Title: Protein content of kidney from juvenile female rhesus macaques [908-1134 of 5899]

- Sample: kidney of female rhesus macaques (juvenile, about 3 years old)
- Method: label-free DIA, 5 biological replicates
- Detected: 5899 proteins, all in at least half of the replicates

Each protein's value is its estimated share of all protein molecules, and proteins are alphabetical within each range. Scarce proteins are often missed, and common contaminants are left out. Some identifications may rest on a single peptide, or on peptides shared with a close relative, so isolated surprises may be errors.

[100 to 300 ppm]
- A0A1D5Q5N1
- A0A1D5R8E2
- A0A1D5RIU6
- Acyl-CoA dehydrogenase family member 10 isoform b (ACAD10)
- Acetyl-CoA acetyltransferase 2 (ACAT2)
- 2-amino-3-carboxymuconate-6-semialdehyde decarboxylase (ACMSD)
- Aldehyde dehydrogenase 1 family member A3 (ALDH1A3)
- AP-2 complex subunit alpha (AP2A1)
- Apolipoprotein D (APOD)
- Arp2/3 complex 34 kDa subunit (ARPC2)
- Actin-related protein 2/3 complex subunit 5 (ARPC5)
- ATP synthase membrane subunit j (ATP5MJ)
- Cytochrome c oxidase subunit 8 (COX8A)
- D-amino-acid oxidase (DAO)
- Dynactin subunit 2 (DCTN2)
- DNA damage-binding protein 1 (DDB1)
- Protein phosphatase 1 regulatory subunit 7 (EGK_04990)
- Triosephosphate isomerase (EGK_20910)
- glutathione transferase (EGK_21202)
- Eukaryotic translation initiation factor 6 (EIF6)
- F6ZCC4
- F6ZLR4
- 40S ribosomal protein S25 (F7FNK7)
- peptidylprolyl isomerase (FKBP2)
- G7NCJ8
- Heterogeneous nuclear ribonucleoprotein A0 (HNRNPA0)
- Estradiol 17-beta-dehydrogenase 11 (HSD17B11)
- Galectin (LGALS3)
- ATP-dependent (S)-NAD(P)H-hydrate dehydratase (NAXD)
- 2'-5' oligoadenylate synthase (OAS1)
- Ethanolamine-phosphate cytidylyltransferase (PCYT2)
- Phosphoglucomutase 1 (PGM1)
- Serine/threonine-protein phosphatase 2A activator (PTPA)
- UV excision repair protein RAD23 (RAD23B)
- SAMM50 sorting and assembly machinery component (SAMM50)
- Secernin-2 (SCRN2)
- Septin (SEPTIN11)
- Plasma protease C1 inhibitor (SERPING1)
- 14-3-3 protein sigma (SFN)
- Mitochondrial adenyl nucleotide antiporter SLC25A24 (SLC25A24)
- Sulfotransferase (SULT1C4)
- Transforming growth factor-beta-induced protein ig-h3 (TGFBI)
- Transmembrane protein 205 (TMEM205)
- Tumor protein D52 (TPD52)
- thioredoxin-disulfide reductase (NADPH) (TXNRD2)

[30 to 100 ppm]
- A0A1D5Q0T7
- A0A1D5Q1X9
- Purine rich element binding protein A (A0A1D5Q2R6)
- A0A1D5Q5K4
- A0A1D5Q7N6
- A0A1D5QBF8
- A0A1D5QDQ9
- A0A1D5QEU0
- A0A1D5QF56
- A0A1D5QFW7
- A0A1D5QGP4
- A0A1D5QIR6
- A0A1D5QKD3
- A0A1D5QKS3
- A0A1D5QMI0
- A0A1D5QNC7
- Small ribosomal subunit protein eS17 (A0A1D5QNX0)
- A0A1D5QPS3
- A0A1D5QS65
- A0A1D5QVR9
- A0A1D5QZ96
- A0A1D5RAS1
- A0A1D5RHA7
- A0A1D5RKZ4
- medium-chain acyl-CoA ligase (ACSM5)
- Actin related protein 1A (ACTR1A)
- Adenylosuccinate synthetase isozyme 1 (ADSSL1)
- Agrin (AGRN)
- AHNAK nucleoprotein (AHNAK)
- Delta-aminolevulinic acid dehydratase (ALAD)
- Ankyrin 3 (ANK3)
- Annexin (ANXA1)
- AP complex subunit beta (AP2B1)
- AP-2 complex subunit mu (AP2M1)
- AP-2 complex subunit sigma (AP2S1)
- Adipocyte plasma membrane-associated protein (APMAP)
- Apolipoprotein E (APOE)
- PRA1 family protein (ARL6IP5)
- Actin-related protein 2/3 complex subunit 3 (ARPC3)
- Vacuolar proton pump subunit B (ATP6V1B1)
- Gamma-butyrobetaine dioxygenase (BBOX1)
- Putative: complement C4-A isoform 1 (C4A)
- Carbonic anhydrase (CA1)
- Calcium-regulated heat-stable protein 1 (CARHSP1)
- 3-oxoacyl-[acyl-carrier-protein] reductase (CBR4)
- Clusterin (CLU)
- Cytochrome c oxidase assembly factor 6 homolog (COA6)
- Ubiquinone biosynthesis monooxygenase COQ6, mitochondrial (COQ6)
- Atypical kinase COQ8A, mitochondrial (COQ8A)
- Carnitine O-palmitoyltransferase 1, liver isoform (CPT1A)
- Catenin beta-1 (CTNNB1)
- RNA helicase (DDX3X)
- Adenosylhomocysteinase (EGK_01062)
- Heat shock protein family A (Hsp70) member 12B (EGK_02619)
- Acyl-CoA synthetase short-chain family member 3, mitochondrial (EGK_03970)
- Collagen alpha-3(VI) chain (EGK_04932)
- Ig-like domain-containing protein (EGK_05707)
- Endoplasmic reticulum resident protein 44 (EGK_07498)
- Arachidonate 15-lipoxygenase (EGK_08045)
- Histidine-rich glycoprotein (EGK_11809)
- DnaJ homolog subfamily A member 3, mitochondrial (EGK_12449)
- Ubiquinone biosynthesis protein (EGK_12823)
- Tubulin beta chain (EGK_14422)
- Peptidyl-prolyl cis-trans isomerase (EGK_16080)
- Mitochondrial peptide methionine sulfoxide reductase (EGK_18699)
- Hydroxyacyl-CoA dehydrogenase trifunctional multienzyme complex subunit beta (EGK_20242)
- EH domain-containing protein 1 (EHD1)
- Erythrocyte membrane protein band 4.1 like 2 (EPB41L2)
- Bifunctional glutamate/proline--tRNA ligase (EPRS)
- F6PTJ8
- F6T5K3
- F6T9P0
- F6TG20
- F6UHS5
- Uncharacterized protein (F6WA43)
- F6ZM85
- F7BZB2
- F7D9J7
- F7DV12
- F7EGP4
- F7GNS6
- F7H2K5
- 26S proteasome regulatory subunit 4 (F7HHF9)
- F7HNJ3
- Fibronectin (FN1)
- Far upstream element-binding protein 1 (FUBP1)
- Tissue alpha-L-fucosidase (FUCA1)
- G7MS41
- G7N6T5
- 2-amino-3-ketobutyrate coenzyme A ligase, mitochondrial (GCAT)
- Rab GDP dissociation inhibitor (GDI1)
- Beta-hexosaminidase (HEXB)
- Heat shock 70 kDa protein 4 (HSPA4)
- 10 kDa heat shock protein, mitochondrial (HSPE1)
- Serine protease HTRA2, mitochondrial (HTRA2)
- I0FIM4
- Inositol-1-monophosphatase (IMPA2)
- Integrin alpha-1 (ITGA1)
- Inter-alpha-trypsin inhibitor heavy chain H1 (ITIH1)
- Kynurenine 3-monooxygenase (KMO)
- small monomeric GTPase (KRAS)
- Protein lin-7 homolog (LIN7C)
- Lectin, mannose binding 2 (LMAN2)
- Lamin B1 (LMNB1)
- Creatine kinase U-type, mitochondrial (LOC114669858)
- Uncharacterized protein (LOC696134)
- U8 snoRNA-decapping enzyme (LOC717946)
- Tubulin beta chain (LOC722929)
- Microtubule-associated protein (MAP4)
- Methionine--tRNA ligase, cytoplasmic (MARS1)
- Methylmalonyl-CoA epimerase, mitochondrial (MCEE)
- Malic enzyme (ME3)
- 55 kDa erythrocyte membrane protein (MPP1)
- Large ribosomal subunit protein mL45 (MRPL45)
- Metaxin-2 (MTX2)
- Myosin light chain kinase 2, skeletal/cardiac muscle (MYLK2)
- Unconventional myosin-Ic (MYO1C)
- Alpha-soluble NSF attachment protein (NAPA)
- NADH dehydrogenase [ubiquinone] 1 beta subcomplex subunit 5, mitochondrial (NDUFB5)
- Deaminated glutathione amidase (NIT1)
- Proliferation-associated protein 2G4 (PA2G4)
- Platelet-activating factor acetylhydrolase IB subunit alpha1 (PAFAH1B3)
- Protein PAT1 homolog 1 (PATL1)
- Period circadian regulator 1 (PER1)
- Profilin (PFN2)
- Glucose 1,6-bisphosphate synthase (PGM2L1)
- Ribose-phosphate pyrophosphokinase 2 (PRPS2)
- Peroxiredoxin-like 2A (PRXL2A)
- PC4 and SFRS1-interacting protein (PSIP1)
- Proteasome subunit alpha type (PSMA3)
- Proteasome subunit beta (PSMB2)
- 26S proteasome regulatory subunit 6B (PSMC4)
- N-acetyltaurine hydrolase (PTER)
- small monomeric GTPase (RAB6A)
- RALY heteroous nuclear ribonucleoprotein (RALY)
- 60S ribosomal protein L27 (RPL27)
- Large ribosomal subunit protein eL38 (RPL38)
- Large ribosomal subunit protein uL30 (RPL7)
- Large ribosomal subunit protein P2 (RPLP2)
- Small ribosomal subunit protein uS11 (RPS14)
- 40S ribosomal protein S8 (RPS8)
- Ribosome-binding protein 1 (RRBP1)
- RNA-splicing ligase RtcB homolog (RTCB)
- Reticulon (RTN3)
- small monomeric GTPase (SAR1B)
- Spermidine/spermine N1-acetyltransferase family member 2 (SAT2)
- Saccharopine dehydrogenase-like oxidoreductase (SCCPDH)
- Scinderin (SCIN)
- Protein transport protein SEC23 (SEC23A)
- Serpin B6 (SERPINB6)
- Antithrombin-III (SERPINC1)
- Signal induced proliferation associated 1 like 3 (SIPA1L3)
- Organic anion/urate transporter, URAT1 (SLC22A12)
- Transporter (SLC6A18)
- Transporter (SLC6A19)
- Small nuclear ribonucleoprotein Sm D3 (SNRPD3)
- Sorting nexin-1 (SNX1)
- Sulfide:quinone oxidoreductase, mitochondrial (SQOR)
- Serine and arginine rich splicing factor 7 (SRSF7)
- Translocon-associated protein subunit alpha (SSR1)
- Syntaxin-7 (STX7)
- Transcription factor A, mitochondrial (TFAM)
- Protein TFG isoform 1 (TFG)
- Protein-glutamine gamma-glutamyltransferase 2 (TGM2)
- Mitochondrial import inner membrane translocase subunit (TIMM9)
- Tubulointerstitial nephritis antigen-like isoform 1 (TINAGL1)
- Talin 2 (TLN2)
- Transmembrane protein 43 (TMEM43)
- Methyltransferase-like protein 7B (TMT1B)
- Mitochondrial import receptor subunit TOM70 (TOMM70)
- Transcription intermediary factor 1-beta (TRIM28)
- Tetraspanin (TSPAN8)
- Tubulin alpha chain (TUBA1B)
- Splicing factor U2AF subunit (U2AF2)
- Beta-ureidopropionase (UPB1)
- Ubiquitin carboxyl-terminal hydrolase (USP5)
- VAMP associated protein B and C (VAPB)
- Valine--tRNA ligase (VARS1)
- VPS26, retromer complex component A (VPS26A)
- Solute carrier family 25 member 47 (WARS1)
- Pre-mRNA-splicing factor SYF1 (XAB2)
- Zyxin (ZYX)